## Zinc-alpha-2-glycoprotein (AZGP1) in Homo sapiens (entries 1 to 256 of 513)

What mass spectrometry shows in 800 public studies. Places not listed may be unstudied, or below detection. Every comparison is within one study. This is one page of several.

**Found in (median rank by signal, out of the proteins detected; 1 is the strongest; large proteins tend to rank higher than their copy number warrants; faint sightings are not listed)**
• sweat: #2 of 920 (2 studies)
• tear fluid: #8 of 1800 (9 studies, middle half 5 to 14)
• semen: #8 of 1300 (2 studies, 6 to 10)
• ocular surface: #10 of 1600 (1 study)
• municipal wastewater influent (microbial community with Homo sapiens): #35 of 9000 (1 study)
• seminal plasma: #10 of 460 (2 studies, 6 to 14)
• endometrial organoids: #20 of 1100 (1 study)
• nasal secretions: #24 of 1400 (1 study)
• stratum corneum: #28 of 1800 (2 studies, 20 to 36)
• saliva: #15 of 520 (17 studies, middle half 10 to 20)
• urine: #18 of 700 (16 studies, middle half 11 to 30)
• sputum: #24 of 960 (5 studies, 22 to 44)
• prostate cancer organoids: #66 of 7100 (1 study)
• skin epidermis: #15 of 240 (1 study)
• saliva (microbial community with Homo sapiens): #35 of 1100 (1 study)
• alveoli: #42 of 1400 (1 study)
• inner limiting membrane: #33 of 670 (1 study)
• surgical drain fluid: #53 of 1700 (1 study)
• lymph node perfusate: #51 of 1500 (1 study)
• buccal epithelial cells: #29 of 440 (1 study)
• tear fluid and conjunctival cells: #46 of 1100 (1 study)
• epidermis: #47 of 1000 (5 studies, 25 to 1500)
• bronchoalveolar lavage fluid: #63 of 1800 (5 studies, 28 to 2300)
• bronchoalveolar lavage fluid (Homo sapiens with Severe acute respiratory syndrome coronavirus 2): #42 of 720 (1 study)
• dermal interstitial fluid: #57 of 1300 (1 study)
• drain fluid: #62 of 1500 (1 study)
• small airway: #83 of 2600 (1 study)
• epiretinal membrane: #55 of 1200 (1 study)
• epithelium overlying fibroblastic foci: #84 of 2500 (1 study)
• prostate: #85 of 2500 (5 studies, 19 to 96)
• maternal-fetal contact region: #61 of 1200 (1 study)
• amniotic fluid: #74 of 1700 (2 studies, 16 to 130)
• embryo: #61 of 1200 (1 study)
• aqueous humor: #48 of 700 (7 studies, 27 to 72)
• follicular fluid: #48 of 590 (2 studies, 46 to 50)
• vitreous humor: #48 of 600 (4 studies, 28 to 160)
• IVF culture medium: #19 of 88 (1 study)
• tubulointerstitium: #74 of 1300 (1 study)
• pancreatic stroma: #98 of 2000 (1 study)
• uterine fluid: #110 of 2400 (1 study)
• lymph: #36 of 250 (1 study)
• seroma fluid: #34 of 210 (1 study)
• gastric tumor stroma: #95 of 1500 (1 study)
• cerebrospinal fluid: #64 of 680 (34 studies, middle half 48 to 94)
• feces: #64 of 610 (1 study)
• honeycomb cyst airway: #160 of 3500 (1 study)
• exhaled breath condensate: #44 of 270 (1 study)
• mural thrombus: #120 of 1700 (1 study)
• pleura: #210 of 5500 (1 study)
• arterial media: #73 of 670 (1 study)
• blood plasma (Homo sapiens with Severe acute respiratory syndrome coronavirus 2): #54 of 290 (1 study)
• wound fluid: #88 of 750 (1 study)
• synovial membrane: #270 of 7000 (1 study)
• sonicate fluid: #140 of 1900 (2 studies, 62 to 220)
• breast: #160 of 2300 (6 studies, 58 to 370)
• gingival crevicular fluid (Homo sapiens with microbial community): #170 of 2500 (1 study)
• blood serum: #64 of 310 (38 studies, middle half 49 to 82)
• blood plasma: #66 of 320 (76 studies, middle half 53 to 100)
• nasal mucosa: #240 of 4000 (1 study)
• exhaled breath condensate (Homo sapiens with Mycobacterium tuberculosis): #61 of 240 (1 study)
• thoracic aorta: #340 of 6800 (1 study)
• sperm: #240 of 3300 (8 studies, middle half 86 to 690)
• synovial fluid: #74 of 310 (3 studies, 46 to 190)
• epidermis of skin equivalent: #260 of 3700 (1 study)
• bile: #200 of 2000 (2 studies, 170 to 240)
• dental pulp: #130 of 870 (1 study)
• blood: #140 of 950 (3 studies, 60 to 2100)
• carotid artery: #170 of 1300 (2 studies, 110 to 220)
• cord blood plasma: #58 of 150 (1 study)
• gastric tumor tissue: #180 of 1500 (1 study)
• fingerprint skin: #37 of 57 (1 study)
• glomeruli: #200 of 1600 (3 studies, 32 to 280)
• cerebrospinal fluid (Homo sapiens with Streptococcus pneumoniae): #64 of 160 (1 study)
• skin: #210 of 1800 (16 studies, middle half 180 to 280)
• organotypic epidermis: #430 of 6700 (1 study)
• skeletal muscle interstitial fluid: #100 of 380 (1 study)
• dental calculus (microbial community with Homo sapiens): #45 of 70 (3 studies, 27 to 55)
• decidua: #240 of 1900 (1 study)
• Purkinje cells: #320 of 3400 (1 study)
• mitral valve: #310 of 3000 (1 study)
• CHP-212 cells: #250 of 1900 (1 study)
• kidney: #320 of 3200 (7 studies, 93 to 2000)
• liver metastasis: #490 of 7000 (1 study)
• skeletal muscle fibers: #270 of 2200 (7 studies, 120 to 800)
• kidney tubulointerstitium: #490 of 6800 (1 study)
• visceral adipose tissue: #280 of 2300 (3 studies, 270 to 490)
• vagina (microbial community with Homo sapiens): #140 of 520 (1 study)
• B cells: #300 of 2400 (2 studies, 120 to 490)
• coronary artery: #180 of 880 (1 study)
• fibroblastic foci: #280 of 2000 (2 studies, 200 to 360)
• left atrium: #460 of 5300 (1 study)
• gingival crevicular fluid: #190 of 880 (1 study)
• oocytes: #280 of 1900 (1 study)
• exocrine pancreas parenchyma: #330 of 2500 (1 study)
• outer annulus fibrosus: #260 of 1500 (1 study)
• seminal vesicle: #280 of 1800 (1 study)
• femoral artery: #400 of 3600 (1 study)
• breast milk: #150 of 460 (1 study)
• carotid atherosclerotic plaque: #390 of 3000 (2 studies)
• breast tumor: #400 of 3100 (8 studies, middle half 270 to 550)
• skull: #470 of 4200 (2 studies, 200 to 740)
• trigeminal ganglion: #350 of 2300 (1 study)
• exocrine pancreas: #560 of 5800 (2 studies)
• feces (microbial community with Homo sapiens): #98 of 180 (3 studies, 69 to 580)
• pancreatic tumor stroma: #320 of 1900 (1 study)
• stool: #140 of 370 (1 study)
• mammary gland: #230 of 950 (1 study)
• urinary bladder: #410 of 3100 (2 studies, 370 to 450)
• pancreatic tumor: #530 of 5100 (4 studies, 380 to 920)
• outer foreskin: #180 of 600 (1 study)
• intestine: #350 of 2200 (1 study)
• dental plaque (microbial community with Homo sapiens): #380 of 2500 (1 study)
• type 1 skeletal muscle fibers: #340 of 1900 (1 study)
• right atrium: #560 of 5200 (2 studies, 550 to 570)
• olfactory mucosa: #450 of 3300 (1 study)
• gut microbiome (microbial community with Homo sapiens): #220 of 790 (1 study)
• RERF-LC-KJ cells: #470 of 3300 (1 study)
• muscle-tendon tissue: #460 of 3000 (1 study)
• lung: #540 of 4000 (8 studies, middle half 340 to 970)
• metastatic pancreatic ductal adenocarcinoma tumor: #720 of 7000 (1 study)
• skin dermal-epidermal junction: #260 of 920 (1 study)
• breast lobules: #280 of 900 (1 study)
• upper respiratory tract swabs (Homo sapiens with Severe acute respiratory syndrome coronavirus 2): #320 of 1200 (1 study)
• kidney cortex: #650 of 4600 (2 studies, 650 to 660)
• transplanted colon organoids: #650 of 4700 (1 study)
• inner foreskin: #230 of 580 (1 study)
• aortic valve: #600 of 3800 (1 study)
• ovary: #460 of 2300 (1 study)
• kidney perfusate: #170 of 310 (1 study)
• subcutaneous adipose tissue: #550 of 3100 (4 studies, 340 to 1900)
• colon submucosa/wall: #550 of 3000 (1 study)
• cerebral thrombus: #230 of 530 (1 study)
• peritoneum: #190 of 320 (1 study)
• sural nerve: #320 of 920 (1 study)
• right ventricle myocardium: #540 of 2600 (1 study)
• infrarenal aorta: #510 of 2300 (1 study)
• left ventricle: #760 of 5000 (5 studies, 580 to 1900)
• soleus muscle: #740 of 4700 (2 studies, 450 to 1000)
• tumor interstitial fluid: #400 of 1400 (2 studies, 310 to 490)
• glomerulus: #450 of 1600 (6 studies, 79 to 660)
• nucleus pulposus: #320 of 830 (1 study)
• ECRF24 cells: #640 of 3300 (1 study)
• mature scar: #420 of 1400 (1 study)
• cardiac microtissue: #650 of 3300 (1 study)
• melanoma tumor: #590 of 2700 (1 study)
• melanoma: #890 of 6100 (2 studies, 410 to 1400)
• left atrial appendage: #550 of 2200 (1 study)
• lymph node: #540 of 2000 (1 study)
• left ventricle myocardium: #500 of 1700 (2 studies, 300 to 700)
• pancreatic duct-like organoids: #780 of 4200 (1 study)
• lung tumor: #900 of 5700 (4 studies, 610 to 990)
• lung adenocarcinoma: #860 of 4800 (2 studies, 710 to 1000)
• lens capsule: #330 of 680 (2 studies, 160 to 500)
• motor cortex: #700 of 3000 (1 study)
• mammary xenograft tumor (Homo sapiens with Mus musculus): #1100 of 8100 (1 study)
• stool microbiome (microbial community with Homo sapiens): #340 of 720 (1 study)
• pancreatic tumor epithelium: #740 of 3200 (1 study)
• patient-derived tumoroids: #1100 of 6600 (1 study)
• myocardium: #700 of 2800 (1 study)
• heart: #870 of 4300 (2 studies, 860 to 890)
• chorionic villi: #520 of 1500 (1 study)
• vertebra: #1000 of 5700 (1 study)
• paraganglioma: #810 of 3500 (1 study)
• red blood cells: #310 of 490 (3 studies, 56 to 480)
• primary hepatocytes: #1000 of 5400 (2 studies, 920 to 1100)
• colon mucosa: #860 of 3700 (4 studies, 640 to 1300)
• heart left ventricle: #950 of 4300 (4 studies, 710 to 1700)
• lung airway cells: #560 of 1500 (1 study)
• type 2 skeletal muscle fibers: #640 of 1900 (1 study)
• colon: #980 of 4400 (7 studies, 360 to 2000)
• intermediate monocytes: #960 of 4100 (1 study)
• substantia nigra: #1100 of 5200 (1 study)
• gingiva: #580 of 1400 (1 study)
• medulloblastoma: #1300 of 7700 (2 studies, 980 to 1700)
• ovarian carcinoma: #1000 of 4400 (1 study)
• thyroid: #680 of 1900 (2 studies, 570 to 790)
• vertebral bone marrow: #430 of 760 (1 study)
• gastric tumor tissue immune cells: #640 of 1600 (1 study)
• thrombus: #680 of 1800 (2 studies, 620 to 730)
• anterior lens capsule: #1200 of 5500 (1 study)
• iPSC-derived endothelial cells: #1400 of 6700 (1 study)
• NP/inner annulus fibrosus: #520 of 990 (1 study)
• chorionic villus: #450 of 680 (1 study)
• skin organoid epidermis: #1400 of 7100 (1 study)
• inner annulus fibrosus: #540 of 970 (1 study)
• esophagus: #1200 of 4600 (4 studies, 750 to 1800)
• pelvis: #1300 of 5400 (1 study)
• H441 cells: #1600 of 7600 (3 studies, 1400 to 3300)
• liver: #1200 of 4700 (18 studies, middle half 1000 to 1900)
• lung alveoli: #750 of 1700 (1 study)
• glioblastoma: #810 of 2000 (4 studies, 510 to 1100)
• pancreatic neuroendocrine neoplasm: #1500 of 7000 (1 study)
• metastatic tumor: #860 of 2100 (1 study)
• thyroid gland: #1200 of 4100 (2 studies, 1200 to 1300)
• pancreas: #1100 of 3600 (6 studies, 690 to 2100)
• medulloblastoma tumor: #1700 of 8300 (1 study)
• bile duct: #1000 of 2800 (2 studies, 300 to 1700)
• MDA-MB-468 cells: #1400 of 5400 (4 studies, 1100 to 1500)
• meninges: #1000 of 2800 (2 studies, 730 to 1300)
• colorectal adenoma: #1400 of 5200 (2 studies, 1200 to 1700)
• colon goblet cells: #1600 of 6800 (1 study)
• kidney tubules: #1400 of 5000 (1 study)
• oral squamous cell carcinoma tissue: #830 of 1700 (1 study)
• ileal surface epithelium: #660 of 1100 (1 study)
• colorectal tumor: #1300 of 4000 (5 studies, 830 to 2900)
• skin mast cells: #1100 of 2900 (1 study)
• iPSC-derived astrocytes (Homo sapiens with JC polyomavirus): #1800 of 7600 (1 study)
• interventricular septum: #1500 of 5400 (1 study)
• head and neck squamous cell carcinoma tumor: #2000 of 9200 (1 study)
• skeletal muscle: #1100 of 2600 (12 studies, middle half 940 to 1200)
• HUVEC: #1500 of 5200 (2 studies, 680 to 2400)
• pancreatic islets: #1500 of 4700 (3 studies, 560 to 2000)
• jejunal mucosa: #1800 of 6400 (1 study)
• monocytes: #1200 of 2600 (2 studies, 310 to 2000)
• ileum: #1400 of 3500 (1 study)
• hepatocytes: #1400 of 3500 (7 studies, 1100 to 1900)
• cardiac fibroblasts: #1500 of 3900 (1 study)
• dermis: #940 of 1500 (2 studies, 350 to 1500)
• T47D cells: #1400 of 3600 (3 studies, 1100 to 2000)
• ventricular zone: #1200 of 2600 (1 study)
• MDA-MB-415 cells: #1600 of 4000 (1 study)
• skull bone marrow: #1700 of 4300 (1 study)
• right atrial appendage: #1600 of 3900 (1 study)
• brain: #1900 of 5700 (2 studies, 1600 to 2300)
• rectal cancer: #1600 of 4000 (1 study)
• high-grade glioma: #1500 of 3500 (2 studies, 840 to 2200)
• testis: #1200 of 2000 (1 study)
• LNCaP cells: #2100 of 6400 (2 studies, 1200 to 3000)
• LS1034 cells: #2300 of 7900 (1 study)
• ovarian tumor: #2300 of 7300 (3 studies, 710 to 2400)
• oral squamous cell carcinoma: #1800 of 4600 (1 study)
• pheochromocytoma cells: #1600 of 3600 (1 study)
• bone marrow plasma cells: #1700 of 3900 (1 study)
• craniopharyngioma: #2000 of 5300 (1 study)
• luminal progenitor cells: #2100 of 5800 (1 study)
• colon organoids: #2500 of 7500 (1 study)
• HepaRG cells: #1400 of 2400 (1 study)
• tumor: #2300 of 6200 (1 study)
• cardiac organoids: #2100 of 5000 (2 studies, 1900 to 2300)
• adrenal gland: #2500 of 6900 (2 studies, 2000 to 2900)
• KMS-34 cells: #2000 of 4700 (1 study)
• platelets: #1800 of 3500 (5 studies, 1000 to 2600)
• hepatocyte spheroids: #1800 of 3200 (3 studies, 240 to 1800)
• 3D bone model: #1800 of 3300 (1 study)
• neutrophils: #2300 of 5000 (1 study)
• OE19 cells: #1900 of 3200 (1 study)
• MCF7 and T47D cells: #2900 of 7400 (1 study)
• liver spheroids: #2600 of 5900 (1 study)
• hippocampus: #2200 of 4100 (1 study)
• blood neutrophils: #2100 of 3800 (5 studies, 1000 to 3200)
• adrenal medulla: #1700 of 2400 (1 study)
• cortical plate: #1700 of 2600 (1 study)
• alveolar type 2 epithelial cells: #1700 of 2600 (1 study)
• HT-29 cells: #3300 of 9100 (3 studies, 3100 to 4500)
• WI-38 cells: #1800 of 2500 (1 study)
• 22Rv1 cells: #2700 of 5600 (4 studies, 260 to 3200)